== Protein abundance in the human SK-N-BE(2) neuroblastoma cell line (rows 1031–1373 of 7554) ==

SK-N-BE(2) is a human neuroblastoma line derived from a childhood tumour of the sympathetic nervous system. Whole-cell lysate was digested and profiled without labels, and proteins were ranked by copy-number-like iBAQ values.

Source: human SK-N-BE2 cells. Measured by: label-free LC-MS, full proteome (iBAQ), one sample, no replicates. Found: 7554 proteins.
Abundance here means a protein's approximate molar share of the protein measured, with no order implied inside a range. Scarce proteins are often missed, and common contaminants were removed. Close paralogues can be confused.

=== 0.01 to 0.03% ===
Gene	Accession
AASDHPPT	Q9NRN7
ABCF2	Q9UG63
ACAA1	P09110
ACADM	P11310
ADI1	Q9BV57
AFG3L2	Q9Y4W6
AGPS	O00116
AIMP2	Q13155
AKR7A2	O43488
AMPD2	Q01433
AP1B1	Q10567
AP1G1	O43747
AP1M1	Q9BXS5
AP2M1	Q96CW1
AP3M1	Q9Y2T2
ARPC1A	Q92747
ARPC5L	Q9BPX5
ARRB1	P49407
ASNS	P08243
ATAD3A	Q9NVI7
ATP5PD	O75947
ATP6AP2	O75787
ATP6V1H	Q9UI12
BACC1	Q8IXM2
BDH2	Q9BUT1
BROX	Q5VW32
BZW1	Q7L1Q6
C11orf54	Q9H0W9
CALU	O43852
CAPN2	P17655
CAPN6	Q9Y6Q1
CBR3	O75828
CCAR1	Q8IX12
CCDC124	Q96CT7
CCDC134	Q9H6E4
CD2BP2	O95400
CDC73	Q6P1J9
CDK4	P11802
CEP44	Q9C0F1
CFDP1	Q9UEE9
CHCHD1	Q96BP2
CHERP	Q8IWX8
CHORDC1	Q9UHD1
CHRAC1	Q9NRG0
CISD2	Q8N5K1
CKAP5	Q14008
CLINT1	Q14677
CLPP	Q16740
CLTB	P09497
CNBP	P62633
CNTFR	P26992
COA4	Q9NYJ1
COASY	Q13057
COLGALT1	Q8NBJ5
COMT	P21964
COPS5	Q92905
CPNE3	O75131
CPT2	P23786
CRABP1	P29762
CRELD1	Q96HD1
CSDE1	O75534
CSK	P41240
CSNK2A1	P68400
CTBP1	Q13363
CUL1	Q13616
CUL5	Q93034
CWC15	Q9P013
CYFIP1	Q7L576
CYGB	Q8WWM9
DARS2	Q6PI48
DCTN1	Q14203
DCTN3	O75935
DCTN6	O00399
DCTPP1	Q9H773
DDRGK1	Q96HY6
DDX21	Q9NR30
DDX42	Q86XP3
DDX46	Q7L014
DENR	O43583
DERL1	Q9BUN8
DHRS7	Q9Y394
DNAJB1	P25685
DNAJC7	Q99615
DNAJC9	Q8WXX5
DNM1L	O00429
DNPH1	O43598
DPP3	Q9NY33
DPP7	Q9UHL4
DRG1	Q9Y295
ECH1	Q13011
ECHS1	P30084
EEF1E1	O43324
EHD1	Q9H4M9
EIF2AK2	P19525
EIF2B4	Q9UI10
EIF3D	O15371
EIF4G2	P78344
EIF5	P55010
ELOC	Q15369
EML4	Q9HC35
ENO2	P09104
ENSA	O43768
EWSR1	Q01844
EXOSC4	Q9NPD3
FAM107B	Q9H098
FAM136A	Q96C01
FAM162A	Q96A26
FKBP8	Q14318
FLYWCH2	Q96CP2
FTH1	P02794
G3BP2	Q9UN86
GCN1	Q92616
GFM1	Q96RP9
GGCT	O75223
GGH	Q92820
GLUL	P15104
GMFG	O60234
GNAO1	P09471
GNG12	Q9UBI6
GRHPR	Q9UBQ7
GSS	P48637
GSTK1	Q9Y2Q3
GTF2F2	P13984
GUK1	Q16774
HCFC1	P51610
HDLBP	Q00341
HIKESHI	Q53FT3
HM13	Q8TCT9
HMGCS1	Q01581
HMOX2	P30519
HNRNPDL	O14979
HNRNPUL1	Q9BUJ2
HSD17B12	Q53GQ0
IQGAP1	P46940
IRF2BP2	Q7Z5L9
IRGQ	Q8WZA9
KATNAL2	Q8IYT4
KDM1A	O60341
KGD4	P82909
KIF5B	P33176
KPNA3	O00505
KRAS	P01116
LAMP1	P11279
LARP1	Q6PKG0
LASP1	Q14847
LIN28B	Q6ZN17
LMAN1	P49257
LPCAT2	Q7L5N7
LRRC47	Q8N1G4
LSM12	Q3MHD2
LSM2	Q9Y333
LSS	P48449
LUC7L2	Q9Y383
LYRM4	Q9HD34
MAD2L1	Q13257
MAP2	P11137
MAPK1	P28482
MCMBP	Q9BTE3
MESD	Q14696
MGMT	P16455
MRPL15	Q9P015
MRPL17	Q9NRX2
MRPL19	P49406
MRPL20	Q9BYC9
MRPL33	O75394
MRPL40	Q9NQ50
MRPS25	P82663
MT1G/MT1X/MT2A/…	P13640
MTA2	O94776
MTAP	Q13126
MYG1	Q9HB07
MYH10	P35580
NANS	Q9NR45
NAPA	P54920
NCLN	Q969V3
NDUFA12	Q9UI09
NDUFA6	P56556
NDUFAF2	Q8N183
NDUFAF4	Q9P032
NDUFS5	O43920
NDUFV2	P19404
NENF	Q9UMX5
NHERF1	O14745
NIT2	Q9NQR4
NLN	Q9BYT8
NR2C2AP	Q86WQ0
NSF	P46459
NSFL1C	Q9UNZ2
NTMT1	Q9BV86
NUP210	Q8TEM1
OAS3	Q9Y6K5
OPA1	O60313
OTUB1	Q96FW1
OXSR1	O95747
PAFAH1B1	P43034
PBDC1	Q9BVG4
PCK2	Q16822
PDXP	Q96GD0
PFAS	O15067
PGP	A6NDG6
PHF6	Q8IWS0
PLD3	Q8IV08
PLIN3	O60664
PLPBP	O94903
POLD4	Q9HCU8
PPAT	Q06203
PPID	Q08752
PPIH	O43447
PPM1A	P35813
PPM1F	P49593
PPME1	Q9Y570
PPP2R1B	P30154
PPP2R2A	P63151
PPP5C	P53041
PQBP1	O60828
PRCP	P42785
PREP	P48147
PRKACA	P17612
PRKCA	P17252
PRKRA	O75569
PRMT1	Q99873
PRMT3	O60678
PRPF3	O43395
PRPS1	P60891
PRRC1	Q96M27
PRXL2A	Q9BRX8
PSMB3	P49720
PSMD6	Q15008
PSPH	P78330
PTGES2	Q9H7Z7
PTK7	Q13308
PTPN11	Q06124
QARS1	P47897
RAB18	Q9NP72
RAB5B	P61020
RABIF	P47224
RAD50	Q92878
RANGAP1	P46060
RBBP7	Q16576
RBM28	Q9NW13
RBM3	P98179
RDH11	Q8TC12
RDX	P35241
REPIN1	Q9BWE0
REXO2	Q9Y3B8
RFC2	P35250
RFC3	P40938
RFC5	P40937
RIDA	P52758
RNASET2	O00584
RNH1	P13489
RO60	P10155
RPL9	P32969
RRM2	P31350
RTRAF	Q9Y224
SAMHD1	Q9Y3Z3
SCAMP4	Q969E2
SCARB2	Q14108
SEC11A	P67812
SEC23B	Q15437
SEC24C	P53992
SEC31A	O94979
SEPHS1	P49903
SERPINB1	P30740
SF3B2	Q13435
SFXN3	Q9BWM7
SH3BGRL3	Q9H299
SLC25A1	P53007
SLC25A21	Q9BQT8
SLC25A6	P12236
SLC39A14	Q15043
SMARCC2	Q8TAQ2
SMC1A	Q14683
SMC2	O95347
SMC4	Q9NTJ3
SMN1	Q16637
SNRNP40	Q96DI7
SNRPF	P62306
SNW1	Q13573
SNX27	Q96L92
SNX6	Q9UNH7
SPCS3	P61009
SRM	P19623
SRP54	P61011
SRPRA	P08240
SSR3	Q9UNL2
STOML2	Q9UJZ1
STRAP	Q9Y3F4
STT3A	P46977
STX12	Q86Y82
STX7	O15400
SUCLG2	Q96I99
SYAP1	Q96A49
TBC1D5	Q92609
TBCE	Q15813
TECR	Q9NZ01
TFAM	Q00059
THOP1	P52888
THUMPD1	Q9NXG2
THYN1	Q9P016
TIMM44	O43615
TIMM50	Q3ZCQ8
TIMM8B	Q9Y5J9
TKFC	Q3LXA3
TM9SF3	Q9HD45
TM9SF4	Q92544
TMCO1	Q9UM00
TMED9	Q9BVK6
TMEM43	Q9BTV4
TMOD1	P28289
TOLLIP	Q9H0E2
TPR	P12270
TSNAX	Q99598
TUBA1C	Q9BQE3
TUBB2A	Q13885
U2AF2	P26368
U2SURP	O15042
UBAP2	Q5T6F2
UBE2H	P62256
UBE2T	Q9NPD8
UBFD1	O14562
UBL4A	P11441
UCHL3	P15374
UCHL5	Q9Y5K5
UFC1	Q9Y3C8
UFL1	O94874
UGDH	O60701
UGGT1	Q9NYU2
UMPS	P11172
UNC45A	Q9H3U1
UQCRB	P14927
UQCRFS1/UQCRFS1P1	P47985
UROD	P06132
USP14	P54578
VCL	P18206
VGF	O15240
VPS35	Q96QK1
VPS4A	Q9UN37
WDR5	P61964
XPOT	O43592
XRCC1	P18887
XRN2	Q9H0D6
ZMPSTE24	O75844